Title: Proteins co-purifying with GFP-tagged FAM134B versus GFP alone in human U2OS cells

FAM134B (RETREG1) is an ER-resident protein with a reticulon-homology domain. It shapes ER membranes and acts as a receptor for ER-phagy, the selective autophagy of the ER, mediating the degradation of ER sheets by binding ATG8-family proteins such as LC3B and GABARAP. Doxycycline-induced GFP-FAM134B was captured from detergent lysates of U2OS cells with GFP-binding beads and compared with captures from cells expressing GFP alone, so proteins higher with the bait are candidate partners.

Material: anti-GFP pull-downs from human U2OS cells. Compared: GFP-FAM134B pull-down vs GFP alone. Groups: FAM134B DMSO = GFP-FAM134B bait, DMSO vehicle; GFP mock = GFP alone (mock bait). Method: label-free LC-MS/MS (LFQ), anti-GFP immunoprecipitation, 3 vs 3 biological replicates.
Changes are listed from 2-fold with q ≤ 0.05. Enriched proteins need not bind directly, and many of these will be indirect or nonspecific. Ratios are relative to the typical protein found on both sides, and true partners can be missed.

Of 1122 proteins tested, 193 were enriched.

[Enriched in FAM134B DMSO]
TMEM43: 28x, q=0.0004; VDAC2: 27x, q=1e-06; REEP2: 27x, q=0.001; MAP1LC3B2/MAP1LC3B/MAP1LC3A: 16x, q=0.0003; VDAC1: 15x, q=6e-05; EBP: 14x, q=6e-05; CKAP4: 14x, q=0.0007; ATP5PD: 11x, q=0.0007; SLC30A7: 10x, q=0.001; HUWE1: 10x, q=0.0003; TMEM208: 8.8x, q=0.003; SOAT1: 8.5x, q=0.0008.
DNAJC11: 8x, q=0.0003; CAV1: 8x, q=6e-05; TM9SF3: 7.9x, q=0.0007; CERS2: 7.9x, q=0.0002; VCP: 7.7x, q=0.0007; SURF4: 7.2x, q=0.0005; EI24: 7.2x, q=0.0003; SIGMAR1: 7x, q=0.0005; RER1: 6.7x, q=0.0004; ATP5PB: 6.4x, q=0.0001; BCAP31: 6.2x, q=0.0004; ATP5PO: 5.3x, q=0.0006.
HACD3: 5.2x, q=0.0005; ATP1A1: 4.8x, q=6e-05; TM9SF2: 4.6x, q=0.0003; TNPO3: 4.5x, q=0.001; ECPAS: 4.4x, q=0.01; REEP4: 4.3x, q=0.0006; NUP205: 4.1x, q=0.009; ATP5F1D: 4x, q=0.002; ATP5F1B: 4x, q=0.0001; LCLAT1: 3.9x, q=0.0002; SLC2A1: 3.8x, q=0.0005; UBA52/RPS27A/UBB/…: 3.5x, q=0.03.
ATP2A2: 3.5x, q=0.0009; ATP5F1A: 3.5x, q=0.0001; PHB2: 3.5x, q=0.0006; VDAC3: 3.4x, q=0.006; ATP5F1C: 3.4x, q=7e-05; ATP2B1: 3.2x, q=0.001; PHB1: 3.2x, q=0.0004; AP1G1: 3.2x, q=0.05; OXA1L: 3.2x, q=0.01; STT3A: 3.1x, q=0.02; TBC1D15: 3x, q=0.004; RTN1: 3x, q=0.003.
CYC1: 3x, q=0.0003; XPOT: 2.9x, q=0.003; SLC16A1: 2.9x, q=0.002; GCN1: 2.9x, q=0.03; C1QBP: 2.9x, q=0.002; RPN1: 2.8x, q=0.0004; SLC3A2: 2.8x, q=0.0004; MTOR: 2.7x, q=0.01; PGRMC1: 2.7x, q=0.008; SLC1A5: 2.7x, q=0.004; NCLN: 2.7x, q=0.01; COX5B: 2.7x, q=0.001.
GBF1: 2.6x, q=0.005; LBR: 2.6x, q=0.0004; USP9X: 2.6x, q=0.008; UBR4: 2.6x, q=0.03; EMC1: 2.5x, q=0.02; LETM1: 2.5x, q=0.0004; NCAPD2: 2.5x, q=0.04; COX15: 2.4x, q=0.02; SRPRA: 2.4x, q=0.02; SEC61A1: 2.4x, q=0.004; MT-CO2: 2.4x, q=0.006; USP5: 2.3x, q=0.006.
MTX1: 2.3x, q=0.04; PDS5A: 2.3x, q=0.003; CLPTM1L: 2.3x, q=0.002; FANCI: 2.3x, q=0.05; EXOC3: 2.3x, q=0.01; USO1: 2.3x, q=0.005; IQGAP2: 2.2x, q=0.007; NCKAP1: 2.2x, q=0.02; SLC25A10: 2.2x, q=0.01; RPN2: 2.2x, q=0.03; SPTLC1: 2.2x, q=0.02; SLC25A3: 2.2x, q=0.0006.
VPS26A: 2.2x, q=0.05; TMEM33: 2.2x, q=0.003; HM13: 2.2x, q=0.001; ABCB7: 2.2x, q=0.002; ACSL3: 2.2x, q=0.04; LRRC59: 2.1x, q=0.009; DDOST: 2.1x, q=0.001; FKBP8: 2.1x, q=0.02; XPO1: 2.1x, q=0.0007; ESYT2: 2x, q=0.02; SPART: 2x, q=0.002; DHCR24: 2x, q=0.002.
MON2: 2x, q=0.01; PDCD6IP: 2x, q=0.01.

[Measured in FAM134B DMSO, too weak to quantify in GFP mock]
GABARAP: 3/3 replicates; REEP3: 3/3 replicates; KDELR1: 3/3 replicates; CNIH4: 3/3 replicates; GABARAPL1: 3/3 replicates; MT-ATP6: 3/3 replicates; ARL6IP1: 3/3 replicates; PTDSS2: 3/3 replicates; BLTP2: 3/3 replicates; SLC39A14: 3/3 replicates; TRAM2: 3/3 replicates; AMFR: 3/3 replicates; WDR11: 3/3 replicates; RHBDD3: 3/3 replicates; SLC35F1: 3/3 replicates; ATP13A1: 3/3 replicates; TBL2: 3/3 replicates; ALG6: 3/3 replicates; TELO2: 3/3 replicates.
DYNC2H1: 3/3 replicates; NPC1: 3/3 replicates; BRI3BP: 3/3 replicates; SLC4A2: 3/3 replicates; GAPVD1: 3/3 replicates; TOMM40: 3/3 replicates; GOLM1: 3/3 replicates; CYB5B: 3/3 replicates; LMBR1: 3/3 replicates; TMEM115: 3/3 replicates; GPR89B/GPR89A: 3/3 replicates; KIAA2013: 3/3 replicates; HACD2: 3/3 replicates; PPP1R8: 3/3 replicates; TM9SF4: 3/3 replicates; MT-ND1: 3/3 replicates; MGST3: 3/3 replicates; CTBP1: 3/3 replicates; GPR107: 3/3 replicates.
FDFT1: 3/3 replicates; YIPF3: 3/3 replicates; ZDHHC7: 3/3 replicates; RHOT2: 3/3 replicates; MLEC: 3/3 replicates; DERL2: 3/3 replicates; DPY19L1: 3/3 replicates; B3GAT3: 3/3 replicates; KDELR2: 3/3 replicates; ALG10B/ALG10: 3/3 replicates; ATXN10: 3/3 replicates; MT-ND4: 3/3 replicates; LMAN2: 3/3 replicates; SDF4: 3/3 replicates; ABCC1: 3/3 replicates; LPCAT3: 3/3 replicates; SSR3: 3/3 replicates; PAM16: 3/3 replicates; HAT1: 3/3 replicates.
UBE3C: 3/3 replicates; YIPF5: 3/3 replicates; POLR2I: 3/3 replicates; DEGS1: 3/3 replicates; YWHAQ: 3/3 replicates; ERGIC2: 3/3 replicates; FASTKD2: 3/3 replicates; IDH3G: 3/3 replicates; CDS2: 3/3 replicates; ZW10: 3/3 replicates; CYFIP2: 3/3 replicates; PIGK: 3/3 replicates; ATP9A: 3/3 replicates; SEC62: 3/3 replicates; NDUFS2: 3/3 replicates; SMPD4: 3/3 replicates; NCAPH: 3/3 replicates; TMEM161A: 3/3 replicates; KNTC1: 3/3 replicates.
THADA: 3/3 replicates; GOLIM4: 3/3 replicates; EIF2B3: 3/3 replicates; HGS: 3/3 replicates; AUP1: 3/3 replicates; UNC45A: 3/3 replicates; MYO1D: 3/3 replicates; SSR1: 3/3 replicates; HMOX2: 3/3 replicates; RIC8A: 3/3 replicates; THOC3: 3/3 replicates; TUBGCP4: 3/3 replicates; RPS27: 3/3 replicates; MDN1: 3/3 replicates; PPME1: 3/3 replicates; OGA: 3/3 replicates; PIGT: 3/3 replicates; SCAMP4: 3/3 replicates; ELP3: 3/3 replicates.

The enriched set is dominated by ER membrane proteins, including the reticulon-like REEP2 and REEP3, CKAP4, BCAP31 and ARL6IP1, along with the ATG8 proteins LC3B, GABARAP and GABARAPL1 and ubiquitin-machinery components such as AMFR, HUWE1, VCP and USP5. Mitochondrial membrane proteins such as VDAC1, VDAC2 and ATP synthase subunits also rank high. These often bind non-specifically in detergent pull-downs of membrane baits, so they should be read with caution.